Title: Ndrg2 – Protein NDRG2 in Mus musculus [Q9QYG0] (entries 1 to 208 of 417)

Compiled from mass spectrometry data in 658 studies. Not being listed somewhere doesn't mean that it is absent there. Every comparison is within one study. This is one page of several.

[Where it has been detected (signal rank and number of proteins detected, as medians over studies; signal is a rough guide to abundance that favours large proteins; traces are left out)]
- midbrain; rank 100 of 5100 (1 study)
- hypothalamus; rank 100 of 3900 (9 studies, middle half 79 to 110)
- muscle-tendon junction; rank 100 of 3400 (1 study)
- rectus femoris muscle; rank 100 of 2700 (1 study)
- triceps brachii muscle; rank 91 of 2000 (1 study)
- gastrocnemius muscle; rank 100 of 2300 (8 studies, middle half 84 to 130)
- hippocampal slice culture; rank 89 of 1800 (1 study)
- medial forebrain bundle; rank 87 of 1500 (1 study)
- cerebellum; rank 130 of 3500 (12 studies, middle half 110 to 170)
- heart infarct border zone; rank 120 of 2900 (1 study)
- brainstem; rank 160 of 5000 (2 studies, 150 to 170)
- ventral mesencephalon; rank 90 of 1500 (1 study)
- suprachiasmatic nucleus; rank 92 of 1500 (1 study)
- soleus muscle; rank 150 of 3500 (8 studies, middle half 110 to 190)
- quadriceps muscle; rank 140 of 3100 (3 studies, 130 to 160)
- extensor digitorum longus muscle; rank 150 of 3400 (2 studies, 140 to 160)
- skeletal muscle; rank 150 of 3000 (18 studies, middle half 110 to 220)
- right ventricle; rank 190 of 4800 (4 studies, 150 to 330)
- left ventricle; rank 190 of 4700 (6 studies, 130 to 310)
- tibialis anterior muscle; rank 120 of 1900 (4 studies, 83 to 140)
- frontal cortex; rank 190 of 4200 (3 studies, 110 to 320)
- spinal cord; rank 170 of 3300 (6 studies, 94 to 240)
- ventral tegmental area; rank 180 of 3200 (1 study)
- striatum; rank 210 of 4700 (11 studies, middle half 160 to 330)
- cortical GFP-negative cells; rank 200 of 3900 (2 studies, 97 to 300)
- olfactory bulb; rank 200 of 3600 (3 studies, 130 to 320)
- heart; rank 200 of 3300 (39 studies, middle half 160 to 270)
- tendon; rank 210 of 3600 (1 study)
- flexor digitorum brevis muscle; rank 140 of 1700 (1 study)
- cerebral cortex; rank 240 of 4500 (15 studies, middle half 190 to 310)
- heart left ventricle; rank 180 of 2500 (8 studies, middle half 160 to 340)
- primary hepatocytes; rank 250 of 4900 (2 studies, 76 to 430)
- hippocampus; rank 230 of 4100 (49 studies, middle half 160 to 300)
- corpus callosum; rank 260 of 5100 (2 studies, 160 to 360)
- diaphragm; rank 290 of 6100 (1 study)
- thalamus; rank 270 of 5200 (2 studies, 95 to 440)
- dentate gyrus; rank 240 of 3800 (2 studies, 230 to 240)
- caudate putamen; rank 150 of 1500 (1 study)
- liver; rank 260 of 4500 (97 studies, middle half 170 to 350)
- hippocampal neurons; rank 350 of 7300 (2 studies, 250 to 440)
- brain; rank 270 of 4400 (46 studies, middle half 150 to 470)
- dentate gyrus granule cell layer; rank 280 of 3700 (1 study)
- hippocampal CA pyramidal cell layer; rank 280 of 3800 (1 study)
- cardiomyocytes; rank 190 of 1600 (4 studies, 130 to 250)
- muscle; rank 290 of 3500 (3 studies, 130 to 460)
- cortex; rank 250 of 2500 (5 studies, 51 to 500)
- hepatocytes; rank 310 of 3900 (5 studies, 49 to 970)
- cortical cultures; rank 330 of 4200 (1 study)
- motor cortex; rank 240 of 2100 (1 study)
- cardiac outflow tract; rank 420 of 6200 (1 study)
- hippocampal graft (Homo sapiens with Mus musculus); rank 470 of 7600 (1 study)
- nucleus accumbens; rank 230 of 1700 (4 studies, 100 to 450)
- neural retina; rank 450 of 6200 (2 studies, 340 to 570)
- prefrontal cortex; rank 440 of 5600 (4 studies, 260 to 630)
- medial prefrontal cortex; rank 280 of 2400 (1 study)
- right atrium; rank 450 of 5500 (2 studies, 350 to 540)
- forebrain; rank 410 of 4700 (2 studies, 250 to 580)
- left atrium; rank 450 of 5300 (2 studies, 320 to 570)
- retina; rank 350 of 3000 (16 studies, middle half 310 to 640)
- Purkinje cells; rank 330 of 2600 (1 study)
- subcutaneous white adipose tissue; rank 500 of 6100 (3 studies, 480 to 1700)
- brown adipose tissue; rank 420 of 4300 (11 studies, middle half 410 to 580)
- thoracic aorta; rank 580 of 7900 (1 study)
- granulosa cells; rank 400 of 3200 (1 study)
- cortical cultures (Mus musculus with Human alphaherpesvirus 1); rank 460 of 4100 (1 study)
- peripheral nerve; rank 430 of 2900 (1 study)
- inhibitory forebrain neurons; rank 490 of 3800 (1 study)
- circle of Willis; rank 520 of 4000 (1 study)
- neocortex; rank 670 of 5100 (1 study)
- cortico-hippocampal neurons; rank 590 of 3800 (1 study)
- skeletal muscle fibers; rank 370 of 1500 (3 studies, 340 to 640)
- distal colon; rank 760 of 6000 (1 study)
- ovary; rank 850 of 6900 (2 studies, 700 to 1000)
- dorsal root ganglion; rank 920 of 7900 (3 studies, 830 to 1100)
- astrocytes; rank 870 of 6800 (2 studies, 36 to 1700)
- aorta; rank 590 of 2800 (6 studies, 380 to 1100)
- brain endothelial cells; rank 780 of 4900 (4 studies, 570 to 860)
- spinal cord stem cell cultures; rank 810 of 4900 (1 study)
- γδT17 cells; rank 910 of 6100 (1 study)
- nucleus pulposus; rank 800 of 4300 (1 study)
- cortical neurons; rank 900 of 5200 (8 studies, middle half 700 to 1500)
- cerebral microvessels; rank 600 of 2300 (1 study)
- RAW264.7 cells; rank 900 of 5100 (4 studies, 540 to 1200)
- aortic arch; rank 580 of 1900 (2 studies, 550 to 610)
- epididymal white adipose tissue; rank 910 of 4800 (5 studies, 360 to 1900)
- aortic root; rank 650 of 2400 (1 study)
- embryonic cerebral cortex; rank 1100 of 6200 (2 studies, 990 to 1100)
- neural progenitor cells; rank 580 of 1700 (2 studies, 280 to 880)
- lung fibroblasts; rank 1200 of 7100 (1 study)
- mixed forebrain culture; rank 850 of 3300 (1 study)
- gonadal white adipocytes; rank 1300 of 7600 (1 study)
- cerebrospinal fluid; rank 670 of 1900 (4 studies, 580 to 680)
- back skin; rank 930 of 3600 (1 study)
- adipose tissue; rank 1200 of 6500 (1 study)
- subcutaneous adipose tissue; rank 1200 of 6200 (2 studies, 900 to 1600)
- sciatic nerve; rank 1200 of 5500 (6 studies, 650 to 1800)
- small mesenteric artery; rank 530 of 1100 (1 study)
- urine; rank 730 of 2000 (1 study)
- forepaw; rank 980 of 3500 (1 study)
- LM3 cells; rank 1300 of 5800 (1 study)
- spermatocytes; rank 1400 of 7000 (1 study)
- middle cerebral artery; rank 560 of 1100 (1 study)
- Y1 cells; rank 1000 of 3400 (1 study)
- skin; rank 1300 of 5100 (2 studies, 660 to 1900)
- microglia; rank 1400 of 6000 (9 studies, middle half 1100 to 2000)
- proximal colon; rank 1400 of 5900 (1 study)
- T cells; rank 1600 of 7400 (1 study)
- colon; rank 1200 of 3700 (10 studies, middle half 1100 to 1300)
- stomach; rank 1700 of 7700 (3 studies, 970 to 2000)
- visceral adipose tissue; rank 1600 of 6300 (2 studies, 1400 to 1700)
- intestine; rank 1700 of 7600 (3 studies, 1500 to 1900)
- cortical astrocytes; rank 1300 of 3900 (2 studies, 270 to 2300)
- saliva; rank 1100 of 2700 (1 study)
- colon epithelial cells; rank 1700 of 5800 (4 studies, 1300 to 2200)
- forebrain excitatory neurons; rank 1500 of 4700 (1 study)
- RAW264.7 cells (Mus musculus with Streptococcus suis); rank 1200 of 2800 (1 study)
- large intestine; rank 1900 of 7300 (1 study)
- ML-1 cells; rank 1900 of 7000 (1 study)
- lung; rank 1700 of 5800 (17 studies, middle half 1400 to 2200)
- cochlea; rank 820 of 1300 (1 study)
- intestinal epithelial cells; rank 2000 of 7300 (1 study)
- kidney tubules; rank 1800 of 6100 (2 studies, 1700 to 1900)
- cortical neurons (Mus musculus with West Nile virus); rank 1600 of 4800 (1 study)
- colon enterocytes; rank 950 of 1500 (1 study)
- pancreatic cancer cells; rank 2100 of 7100 (1 study)
- hepatoma cells; rank 2300 of 8600 (1 study)
- cecum; rank 1600 of 4200 (1 study)
- iKras PDAC cells; rank 1800 of 5100 (1 study)
- paw skin; rank 2100 of 6900 (2 studies, 1200 to 3000)
- kidney; rank 1800 of 5200 (21 studies, middle half 1600 to 2300)
- gonadal adipose tissue; rank 2100 of 6400 (1 study)
- abscess interface (Mus musculus with Staphylococcus aureus); rank 1200 of 2200 (1 study)
- pulmonary artery smooth muscle cells; rank 1200 of 2200 (1 study)
- kidney cortex; rank 1100 of 1800 (1 study)
- NCU10K cells; rank 1600 of 3600 (1 study)
- pluripotent stem cells; rank 2300 of 7000 (1 study)
- bone marrow; rank 2200 of 6200 (3 studies, 1700 to 2500)
- lymph node T cells; rank 2300 of 7000 (1 study)
- C2C12 cells; rank 2100 of 6100 (2 studies, 1300 to 2900)
- neural stem cells; rank 1700 of 4000 (3 studies, 150 to 2900)
- colon epithelium (Mus musculus with Citrobacter rodentium); rank 2200 of 6300 (1 study)
- cytotoxic T cells; rank 2300 of 6700 (4 studies, 2100 to 3100)
- gastric epithelial cells; rank 1800 of 4400 (1 study)
- testis; rank 2100 of 5500 (8 studies, middle half 1900 to 2900)
- superior mesenteric artery; rank 1400 of 2400 (1 study)
- kidney glomerulus; rank 2700 of 8800 (1 study)
- neuroblastoma tumor; rank 2600 of 8200 (2 studies, 1300 to 3900)
- Hepa 1-6 cells; rank 2400 of 6100 (2 studies, 1500 to 3200)
- embryonic stem cells; rank 2500 of 6800 (9 studies, middle half 2400 to 4300)
- ileum; rank 2400 of 6100 (1 study)
- immortalized bone marrow-derived macrophages; rank 2000 of 4400 (1 study)
- thymus; rank 2700 of 7900 (2 studies, 1900 to 3600)
- cultured microglia; rank 2600 of 7000 (1 study)
- Th17 cells; rank 2100 of 4600 (2 studies, 1300 to 2900)
- pericytes; rank 2300 of 5000 (1 study)
- activated T cells; rank 1600 of 2300 (1 study)
- jejunum; rank 2900 of 7600 (2 studies, 2000 to 3800)
- pancreas; rank 2800 of 7000 (3 studies, 1600 to 3800)
- LLC cells; rank 2700 of 5500 (1 study)
- pancreatic epithelial cells; rank 2600 of 5400 (1 study)
- skin fibroblasts; rank 2700 of 5400 (1 study)
- glomeruli; rank 3600 of 9700 (1 study)
- primary neurons; rank 3500 of 9200 (1 study)
- activated splenocytes; rank 2700 of 5000 (1 study)
- CD4+ T cells; rank 3200 of 7100 (5 studies, 2100 to 4400)
- GT1-7 cells; rank 2500 of 4200 (1 study)
- MH22a cells; rank 3200 of 6300 (1 study)
- Th2 cells; rank 3400 of 7200 (2 studies, 2900 to 3900)
- CD8+ T cells; rank 3300 of 6800 (7 studies, 2000 to 4300)
- spleen; rank 3800 of 8300 (5 studies, 3000 to 5300)
- embryo head; rank 3600 of 7400 (1 study)
- CGR8 cells; rank 3300 of 6000 (1 study)
- cultured hippocampal neurons; rank 2800 of 4400 (1 study)
- liver-recruited macrophages; rank 3000 of 4600 (1 study)
- posterior presomitic mesoderm; rank 3700 of 7400 (1 study)
- intestinal crypts; rank 2800 of 4100 (1 study)
- pancreatic cancer organoids; rank 3100 of 5100 (1 study)
- round spermatids; rank 3800 of 7000 (1 study)
- pancreatic islets; rank 3400 of 5500 (1 study)
- tenocytes; rank 3600 of 6200 (1 study)
- forearm bone; rank 3700 of 6400 (1 study)
- lung tumor; rank 3300 of 5000 (2 studies, 2800 to 3800)
- small intestine; rank 3900 of 6900 (1 study)
- bone marrow-derived macrophages; rank 4000 of 7200 (2 studies, 3500 to 4500)
- anterior presomitic mesoderm; rank 4200 of 7500 (1 study)
- gastruloids; rank 3400 of 5000 (1 study)
- glomerulus; rank 3900 of 6200 (4 studies, 1200 to 4800)
- liver sinusoidal endothelial cells; rank 4000 of 6500 (1 study)
- pelvis; rank 3900 of 6100 (1 study)
- embryonic fibroblasts; rank 4400 of 7800 (2 studies, 4300 to 4500)
- spinal cord macrophages; rank 4700 of 8400 (1 study)
- embryo; rank 4000 of 5700 (1 study)
- spermatogonia; rank 4500 of 7300 (1 study)
- E0771 cells; rank 4200 of 6000 (1 study)
- NSC-34 cells; rank 4400 of 6300 (1 study)
- somites; rank 4800 of 7500 (1 study)

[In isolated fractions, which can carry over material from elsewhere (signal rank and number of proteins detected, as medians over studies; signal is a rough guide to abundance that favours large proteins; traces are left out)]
- skeletal muscle, soluble fraction; rank 75 of 3100 (1 study)
- hippocampus, cytosol; rank 130 of 7800 (1 study)
- liver, extracellular matrix; rank 93 of 2800 (1 study)
- cerebral cortex, cytosol; rank 160 of 8200 (1 study)
- liver, cytoplasm; rank 170 of 6600 (1 study)
- cerebellum, synaptic membranes; rank 120 of 3000 (1 study)
- gastrocnemius muscle, soluble fraction; rank 160 of 4300 (1 study)
- hippocampus, soluble fraction; rank 100 of 1500 (1 study)
- triceps brachii muscle, soluble fraction; rank 73 of 720 (1 study)
- hippocampus, P2 membrane fraction; rank 160 of 2900 (1 study)
- skeletal muscle, cytosol; rank 120 of 1500 (1 study)
- heart, membranes; rank 200 of 3800 (2 studies, 200 to 210)